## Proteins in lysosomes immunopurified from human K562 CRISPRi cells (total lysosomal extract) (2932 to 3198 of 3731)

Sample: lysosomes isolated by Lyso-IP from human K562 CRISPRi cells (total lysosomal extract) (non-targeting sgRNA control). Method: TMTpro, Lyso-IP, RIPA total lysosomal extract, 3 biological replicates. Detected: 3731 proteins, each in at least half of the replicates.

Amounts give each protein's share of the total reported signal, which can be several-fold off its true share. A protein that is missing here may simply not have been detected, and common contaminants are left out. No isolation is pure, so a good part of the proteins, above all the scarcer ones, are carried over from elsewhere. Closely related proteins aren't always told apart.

symbol,protein_name,amount (ppm),annotated_in
SLC26A6,Solute carrier family 26 member 6,20,cell membrane and apical cell membrane
BCAT1,"Branched-chain-amino-acid aminotransferase, cytosolic",20,cytoplasm
TMEM209,Transmembrane protein 209,20,membrane and nucleus
SGSH,N-sulphoglucosamine sulphohydrolase,20,lysosome
VPS37B,Vacuolar protein sorting-associated protein 37B,20,late endosome membrane
PPP2CB,Serine/threonine-protein phosphatase 2A catalytic subunit beta isoform,20,cytoplasm and nucleus
MAP1B,Microtubule-associated protein 1B,19,cytoplasm and cytoskeleton
DNAJB12,DnaJ homolog subfamily B member 12,19,endoplasmic reticulum and nucleus
TRAPPC4,Trafficking protein particle complex subunit 4,19,postsynaptic cell membrane and Golgi
DCTPP1,dCTP pyrophosphatase 1,19,mitochondrion and nucleus
DMXL1,DmX-like protein 1,19,
CDK5RAP2,CDK5 regulatory subunit-associated protein 2,19,cytoplasm and cytoskeleton
PRSS21,Testisin,19,cell membrane
DNAH5,Dynein axonemal heavy chain 5,19,cytoplasm and cytoskeleton
PIKFYVE,1-phosphatidylinositol 3-phosphate 5-kinase,19,endosome membrane and early endosome membrane
GALNT10,Polypeptide N-acetylgalactosaminyltransferase 10,19,Golgi
THOC5,THO complex subunit 5,19,nucleus and cytoplasm
SLC2A13,Proton myo-inositol cotransporter,19,cell membrane
CAPNS1,Calpain small subunit 1,19,cytoplasm and cell membrane
ODF2,Outer dense fiber protein 2,19,cytoplasm and cytoskeleton
YIF1B,Protein YIF1B,19,endoplasmic reticulum and Golgi
DDX10,Probable ATP-dependent RNA helicase DDX10,19,cytoplasm and nucleus
GLE1,mRNA export factor GLE1,19,nucleus and cytoplasm
CHML,Rab proteins geranylgeranyltransferase component A 2,19,cytoplasm and cytosol
GOLGA1,Golgin subfamily A member 1,19,Golgi and cytoplasmic vesicle
DHRS1,Dehydrogenase/reductase SDR family member 1,19,endoplasmic reticulum
LPCAT3,Lysophospholipid acyltransferase 5,19,endoplasmic reticulum
SLC25A19,Mitochondrial thiamine pyrophosphate carrier,19,mitochondrion
ENSA,Alpha-endosulfine,19,cytoplasm
SMIM20,Small integral membrane protein 20,19,mitochondrion and secreted
YOD1,Ubiquitin thioesterase OTU1,19,cytoplasm
NIPA2,Magnesium transporter NIPA2,19,cell membrane and early endosome
KNTC1,Kinetochore-associated protein 1,19,cytoplasm and nucleus
RAMACL,RNA guanine-N7 methyltransferase-activating subunit-like protein,18,nucleus
ANKRD13A,Ankyrin repeat domain-containing protein 13A,18,cell membrane and late endosome
RGS19,Regulator of G-protein signaling 19,18,membrane
RFFL,E3 ubiquitin-protein ligase rififylin,18,cytoplasm and cytosol
SREK1IP1,Protein SREK1IP1,18,
PRPF31,U4/U6 small nuclear ribonucleoprotein Prp31,18,nucleus and cajal body
SART3,"Spliceosome associated factor 3, U4/U6 recycling protein",18,nucleus and nucleoplasm
MFSD6,Major facilitator superfamily domain-containing protein 6,18,membrane
CUL1,Cullin-1,18,
SYVN1,E3 ubiquitin-protein ligase synoviolin,18,endoplasmic reticulum
GSK3A,Glycogen synthase kinase-3 alpha,18,
C18orf32,UPF0729 protein C18orf32,18,endoplasmic reticulum and lipid droplet
SNAP47,Synaptosomal-associated protein 47,18,endomembrane system and cytoplasm
INCENP,Inner centromere protein,18,nucleus and chromosome
ERLEC1,Endoplasmic reticulum lectin 1,18,endoplasmic reticulum
WIPI2,WD repeat domain phosphoinositide-interacting protein 2,18,preautophagosomal structure membrane
SLC25A6,ADP/ATP translocase 3,18,mitochondrion and membrane
IFNGR2,Interferon gamma receptor 2,18,cell membrane and cytoplasmic vesicle membrane
GDF15,Growth/differentiation factor 15,18,secreted
TMEM87B,Transmembrane protein 87B,18,Golgi
AP3M1,AP-3 complex subunit mu-1,18,Golgi and cytoplasmic vesicle membrane
COQ7,"NADPH-dependent 3-demethoxyubiquinone 3-hydroxylase, mitochondrial",18,mitochondrion and nucleus
PLPP2,Phospholipid phosphatase 2,18,membrane and cell membrane
PREP,Prolyl endopeptidase,18,cytoplasm
COASY,Bifunctional coenzyme A synthase,18,cytoplasm and mitochondrion
PANX1,Pannexin-1,18,cell membrane and endoplasmic reticulum
ERMP1,Endoplasmic reticulum metallopeptidase 1,18,endoplasmic reticulum
PLAA,Phospholipase A-2-activating protein,18,nucleus and cytoplasm
MRPL53,Large ribosomal subunit protein mL53,18,mitochondrion
G3BP2,Ras GTPase-activating protein-binding protein 2,18,cytoplasm and stress granule
ARID3A,AT-rich interactive domain-containing protein 3A,18,nucleus and cytoplasm
FTSJ1,tRNA (cytidine(32)/guanosine(34)-2'-O)-methyltransferase,17,cytoplasm and nucleus
DDHD2,Triacylglycerol hydrolase DDHD2,17,cytoplasm and cytosol
TXLNG,Gamma-taxilin,17,nucleus and cytoplasm
NCBP2AS2,Protein NCBP2AS2,17,
QSOX1,Sulfhydryl oxidase 1,17,Golgi and secreted
OSBPL6,Oxysterol-binding protein-related protein 6,17,cytoplasm and cytosol
ELMO1,Engulfment and cell motility protein 1,17,cytoplasm and cell membrane
GLOD4,Glyoxalase domain-containing protein 4,17,mitochondrion
CRLF3,Cytokine receptor-like factor 3,17,cytoplasm
PDXK,Pyridoxal kinase,17,cytoplasm and cytosol
TOE1,Target of EGR1 protein 1,17,nucleus and nucleolus
IPO8,Importin-8,17,cytoplasm and nucleus
SASS6,Spindle assembly abnormal protein 6 homolog,17,cytoplasm and cytoskeleton
COG4,Conserved oligomeric Golgi complex subunit 4,17,cytoplasm and cytosol
CUTA,Protein CutA,17,
RELA,Transcription factor p65,17,nucleus and cytoplasm
METTL15,12S rRNA N(4)-cytidine methyltransferase METTL15,17,mitochondrion
SNX12,Sorting nexin-12,17,membrane
PCNP,PEST proteolytic signal-containing nuclear protein,17,nucleus
PITPNA,Phosphatidylinositol transfer protein alpha isoform,17,cytoplasm and nucleus
HIRA,Protein HIRA,17,nucleus and pml body
UBA6,Ubiquitin-like modifier-activating enzyme 6,17,
PSPC1,Paraspeckle component 1,17,nucleus and nucleolus
FAR1,Fatty acyl-CoA reductase 1,17,peroxisome
RACGAP1,Rac GTPase-activating protein 1,17,nucleus and cytoplasm
ADAM17,Disintegrin and metalloproteinase domain-containing protein 17,17,cell membrane
PTPA,Serine/threonine-protein phosphatase 2A activator,17,cytoplasm and nucleus
MAPRE2,Microtubule-associated protein RP/EB family member 2,17,cytoplasm and cytoskeleton
EXOC5,Exocyst complex component 5,17,cytoplasm and midbody
PNO1,RNA-binding protein PNO1,17,nucleus and nucleolus
RHOT1,Mitochondrial Rho GTPase 1,16,mitochondrion
NDUFB9,NADH dehydrogenase [ubiquinone] 1 beta subcomplex subunit 9,16,mitochondrion
ISOC2,Isochorismatase domain-containing protein 2,16,cytoplasm and nucleus
STK3,Serine/threonine-protein kinase 3,16,cytoplasm and nucleus
TMX4,Thioredoxin-related transmembrane protein 4,16,nucleus and endoplasmic reticulum
CCDC51,Mitochondrial potassium channel,16,mitochondrion
SLC25A11,Mitochondrial 2-oxoglutarate/malate carrier protein,16,mitochondrion
UTP4,U3 small nucleolar RNA-associated protein 4 homolog,16,nucleus and nucleolus
SEC24A,Protein transport protein Sec24A,16,cytoplasmic vesicle and copii-coated vesicle membrane
BLOC1S5,Biogenesis of lysosome-related organelles complex 1 subunit 5,16,
MFSD14B,Hippocampus abundant transcript-like protein 1,16,membrane
C2CD5,C2 domain-containing protein 5,16,cytoplasmic vesicle membrane and cytoplasm
SLC1A3,Excitatory amino acid transporter 1,16,cell membrane
DYNLL1,"Dynein light chain 1, cytoplasmic",16,cytoplasm and cytoskeleton
RCC1,Regulator of chromosome condensation,16,nucleus and chromosome
COPS8,COP9 signalosome complex subunit 8,16,cytoplasm and nucleus
CC2D1B,Coiled-coil and C2 domain-containing protein 1B,16,nucleus
ZPR1,Zinc finger protein ZPR1,16,nucleus and nucleolus
TMEM184B,Transmembrane protein 184B,16,membrane
GNPTG,N-acetylglucosamine-1-phosphotransferase subunit gamma,16,secreted and Golgi
N4BP1,NEDD4-binding protein 1,16,cytoplasm and cytosol
PRPS1,Ribose-phosphate pyrophosphokinase 1,16,
ZRANB2,Zinc finger Ran-binding domain-containing protein 2,16,nucleus
PTPRF,Receptor-type tyrosine-protein phosphatase F,16,membrane
COPS3,COP9 signalosome complex subunit 3,16,cytoplasm and nucleus
ZDHHC18,Palmitoyltransferase ZDHHC18,16,Golgi
ANKMY2,Ankyrin repeat and MYND domain-containing protein 2,16,cell projection and cilium
TIPRL,TIP41-like protein,16,cytoplasm
CPSF2,Cleavage and polyadenylation specificity factor subunit 2,16,nucleus
RPS23,Small ribosomal subunit protein uS12,16,cytoplasm and cytosol
TGM2,Protein-glutamine gamma-glutamyltransferase 2,16,cytoplasm and cytosol
MAPK14,Mitogen-activated protein kinase 14,16,cytoplasm and nucleus
SLC39A6,Zinc transporter ZIP6,16,cell membrane and cell projection
CPSF3,Cleavage and polyadenylation specificity factor subunit 3,15,nucleus
IL10RB,Interleukin-10 receptor subunit beta,15,membrane
ENTPD7,Ectonucleoside triphosphate diphosphohydrolase 7,15,cytoplasmic vesicle membrane
WRAP53,Telomerase Cajal body protein 1,15,nucleus and cajal body
FNIP1,Folliculin-interacting protein 1,15,lysosome and cytoplasm
PRPS2,Ribose-phosphate pyrophosphokinase 2,15,
TNFRSF12A,Tumor necrosis factor receptor superfamily member 12A,15,membrane
EIF2D,Eukaryotic translation initiation factor 2D,15,cytoplasm
CD320,CD320 antigen,15,cell membrane
NAF1,H/ACA ribonucleoprotein complex non-core subunit NAF1,15,cytoplasm and nucleus
TMED1,Transmembrane emp24 domain-containing protein 1,15,cell membrane and endoplasmic reticulum
OGT,UDP-N-acetylglucosamine--peptide N-acetylglucosaminyltransferase 110 kDa subunit,15,nucleus and cytoplasm
NUS1,Dehydrodolichyl diphosphate synthase complex subunit NUS1,15,endoplasmic reticulum
MEAK7,MTOR-associated protein MEAK7,15,membrane and cytoplasm
H3C15,Histone H3.2,15,nucleus and chromosome
TMCO1,Calcium load-activated calcium channel,15,endoplasmic reticulum and Golgi
SLC45A4,Solute carrier family 45 member 4,15,membrane
ADAMTSL4,ADAMTS-like protein 4,15,secreted and extracellular space
ACTR10,Actin-related protein 10,15,cytoplasm and cytoskeleton
SLC43A2,Large neutral amino acids transporter small subunit 4,15,cell membrane and basolateral cell membrane
GAL,Galanin peptides,15,secreted
SURF6,Surfeit locus protein 6,15,nucleus and nucleoplasm
DAXX,Death domain-associated protein 6,15,cytoplasm and nucleus
NOA1,Nitric oxide-associated protein 1,15,mitochondrion
SF3B1,Splicing factor 3B subunit 1,15,nucleus
GK,Glycerol kinase,15,mitochondrion and nucleus
EIF2B1,Translation initiation factor eIF2B subunit alpha,15,cytoplasm and cytosol
TRAF7,E3 ubiquitin-protein ligase TRAF7,15,cytoplasmic vesicle and cytoplasm
RAB43,Ras-related protein Rab-43,15,cytoplasmic vesicle and phagosome
SPAG5,Sperm-associated antigen 5,15,cytoplasm and cytoskeleton
SIX5,Homeobox protein SIX5,15,cytoplasm and nucleus
LRIG2,Leucine-rich repeats and immunoglobulin-like domains protein 2,15,cell membrane and cytoplasm
CCNB2,G2/mitotic-specific cyclin-B2,15,
TMEM237,Transmembrane protein 237,15,membrane and cell projection
UBR2,E3 ubiquitin-protein ligase UBR2,15,nucleus and chromosome
RPUSD3,Mitochondrial mRNA pseudouridine synthase RPUSD3,15,mitochondrion
PUM1,Pumilio homolog 1,15,cytoplasm and p-body
UBIAD1,UbiA prenyltransferase domain-containing protein 1,15,endoplasmic reticulum and Golgi
MRPL40,Large ribosomal subunit protein mL40,15,mitochondrion
DAP,Death-associated protein 1,15,
IDH3A,"Isocitrate dehydrogenase [NAD] subunit alpha, mitochondrial",15,mitochondrion
SMPD1,Sphingomyelin phosphodiesterase,15,lysosome and lipid droplet
LTV1,Protein LTV1 homolog,15,cytoplasm
TSPAN4,Tetraspanin-4,15,cell membrane
CHMP1B,Charged multivesicular body protein 1b,14,cytoplasm and cytosol
SUPT5H,Transcription elongation factor SPT5,14,nucleus
AKAP11,A-kinase anchor protein 11,14,cytoplasm and cytoskeleton
QPCTL,Glutaminyl-peptide cyclotransferase-like protein,14,Golgi
CZIB,CXXC motif containing zinc binding protein,14,
ORAI2,Protein orai-2,14,cell membrane
MPRIP,Myosin phosphatase Rho-interacting protein,14,cytoplasm and cytoskeleton
PSME2,Proteasome activator complex subunit 2,14,
PIGBOS1,Protein PIGBOS1,14,mitochondrion
ENPP3,Ectonucleotide pyrophosphatase/phosphodiesterase family member 3,14,cell membrane and apical cell membrane
PSMB4,Proteasome subunit beta type-4,14,cytoplasm and nucleus
SLC10A4,Sodium/bile acid cotransporter 4,14,cell membrane
EXOC8,Exocyst complex component 8,14,cytoplasm and perinuclear region
TPRG1L,Tumor protein p63-regulated gene 1-like protein,14,cytoplasmic vesicle and secretory vesicle
MDC1,Mediator of DNA damage checkpoint protein 1,14,nucleus and chromosome
CEP43,Centrosomal protein 43,14,cytoplasm and cytoskeleton
ATAD1,Outer mitochondrial transmembrane helix translocase,14,mitochondrion and peroxisome
CPSF1,Cleavage and polyadenylation specificity factor subunit 1,14,nucleus and nucleoplasm
BNIP3,BCL2/adenovirus E1B 19 kDa protein-interacting protein 3,14,mitochondrion
VMA12,Vacuolar ATPase assembly protein VMA12,14,cytoplasmic vesicle and copi-coated vesicle membrane
MON2,Protein MON2 homolog,14,early endosome membrane
ANKRD46,Ankyrin repeat domain-containing protein 46,14,membrane
EIF2B3,Translation initiation factor eIF2B subunit gamma,14,cytoplasm and cytosol
GATB,"Glutamyl-tRNA(Gln) amidotransferase subunit B, mitochondrial",14,mitochondrion
CLNS1A,Methylosome subunit pICln,14,cytoplasm and cytosol
ATP9B,Probable phospholipid-transporting ATPase IIB,14,Golgi
CDC42SE2,CDC42 small effector protein 2,14,cytoplasm and cytoskeleton
PGP,Glycerol-3-phosphate phosphatase,14,
YIPF4,Protein YIPF4,14,Golgi
PPIG,Peptidyl-prolyl cis-trans isomerase G,14,nucleus
ISOC1,Isochorismatase domain-containing protein 1,14,
PPP4R2,Serine/threonine-protein phosphatase 4 regulatory subunit 2,14,cytoplasm and cytoskeleton
MGRN1,E3 ubiquitin-protein ligase MGRN1,14,early endosome and cytoplasm
STAU1,Double-stranded RNA-binding protein Staufen homolog 1,14,cytoplasm and rough endoplasmic reticulum
LACTB2,Endoribonuclease LACTB2,14,mitochondrion
CDK2,Cyclin-dependent kinase 2,14,cytoplasm and cytoskeleton
LRP5,Low-density lipoprotein receptor-related protein 5,14,membrane and endoplasmic reticulum
LRSAM1,E3 ubiquitin-protein ligase LRSAM1,14,cytoplasm
COPS7B,COP9 signalosome complex subunit 7b,14,cytoplasm and nucleus
FTSJ3,pre-rRNA 2'-O-ribose RNA methyltransferase FTSJ3,13,nucleus and nucleolus
URB2,Unhealthy ribosome biogenesis protein 2 homolog,13,nucleus and nucleolus
RBM27,RNA-binding protein 27,13,cytoplasm and nucleus
SAPCD2,Suppressor APC domain-containing protein 2,13,cytoplasm and nucleus
CEP290,Centrosomal protein of 290 kDa,13,cytoplasm and cytoskeleton
BMS1,Ribosome biogenesis protein BMS1 homolog,13,nucleus and nucleolus
MICALL2,MICAL-like protein 2,13,cell membrane and cell junction
ARMC10,Armadillo repeat-containing protein 10,13,endoplasmic reticulum and mitochondrion
GGA2,ADP-ribosylation factor-binding protein GGA2,13,Golgi and endosome membrane
BPNT1,"3'(2'),5'-bisphosphate nucleotidase 1",13,
EXOSC9,Exosome complex component RRP45,13,cytoplasm and nucleus
MMP15,Matrix metalloproteinase-15,13,membrane
ELOVL6,Very long chain fatty acid elongase 6,13,endoplasmic reticulum
BMPR1A,Bone morphogenetic protein receptor type-1A,13,cell membrane and cell surface
FBLL1,RNA 2'-O-methyltransferase FBLL1,13,nucleus and nucleolus
XPO7,Exportin-7,13,cytoplasm and nucleus
CYBC1,Cytochrome b-245 chaperone 1,13,endoplasmic reticulum
ANKLE2,Ankyrin repeat and LEM domain-containing protein 2,13,endoplasmic reticulum
ARFGEF3,Brefeldin A-inhibited guanine nucleotide-exchange protein 3,13,cytoplasm and cytoplasmic vesicle
KPNA5,Importin subunit alpha-6,13,cytoplasm
ZFYVE26,Zinc finger FYVE domain-containing protein 26,13,cytoplasm and cytoskeleton
TRAF2,TNF receptor-associated factor 2,13,cytoplasm
DDX23,Probable ATP-dependent RNA helicase DDX23,13,nucleus and chromosome
TMUB1,Transmembrane and ubiquitin-like domain-containing protein 1,13,membrane and postsynaptic cell membrane
MAPK8IP3,C-Jun-amino-terminal kinase-interacting protein 3,13,cytoplasm and Golgi
JPT2,Jupiter microtubule associated homolog 2,13,cytoplasm and nucleus
AKAP9,A-kinase anchor protein 9,13,Golgi and cytoplasm
RALY,RNA-binding protein Raly,13,nucleus
MARCHF5,E3 ubiquitin-protein ligase MARCHF5,13,mitochondrion and endoplasmic reticulum
TBC1D20,TBC1 domain family member 20,13,membrane
HDDC2,5'-deoxynucleotidase HDDC2,13,
GPAT4,Glycerol-3-phosphate acyltransferase 4,13,endoplasmic reticulum
TELO2,Telomere length regulation protein TEL2 homolog,13,cytoplasm and membrane
TPCN1,Two pore channel protein 1,13,lysosome and endosome membrane
CHMP7,Charged multivesicular body protein 7,13,cytoplasm and nucleus
SLC25A20,Mitochondrial carnitine/acylcarnitine carrier protein,13,mitochondrion
TIMM10B,Mitochondrial import inner membrane translocase subunit Tim10 B,13,mitochondrion
NCK2,Cytoplasmic protein NCK2,13,cytoplasm and endoplasmic reticulum
QPRT,Nicotinate-nucleotide pyrophosphorylase [carboxylating],13,
SLC30A5,Proton-coupled zinc antiporter SLC30A5,13,Golgi and cytoplasmic vesicle
PTCD1,"Pentatricopeptide repeat-containing protein 1, mitochondrial",13,mitochondrion
PSMB3,Proteasome subunit beta type-3,13,cytoplasm and nucleus
UFM1,Ubiquitin-fold modifier 1,12,nucleus and cytoplasm
BAZ1B,Tyrosine-protein kinase BAZ1B,12,nucleus
CEP135,Centrosomal protein of 135 kDa,12,cytoplasm and cytoskeleton
RPA3,Replication protein A 14 kDa subunit,12,nucleus
LINGO1,Leucine-rich repeat and immunoglobulin-like domain-containing nogo receptor-interacting protein 1,12,cell membrane
IKBIP,Inhibitor of nuclear factor kappa-B kinase-interacting protein,12,endoplasmic reticulum
SELENBP1,Methanethiol oxidase,12,nucleus and cytoplasm
GTF2F1,General transcription factor IIF subunit 1,12,nucleus
DFFA,DNA fragmentation factor subunit alpha,12,cytoplasm
FCHO2,F-BAR domain only protein 2,12,membrane and clathrin-coated pit
MIPEP,Mitochondrial intermediate peptidase,12,mitochondrion
PML,Protein PML,12,nucleus and nucleoplasm
CDK17,Cyclin-dependent kinase 17,12,
ADSL,Adenylosuccinate lyase,12,
PDF,"Peptide deformylase, mitochondrial",12,mitochondrion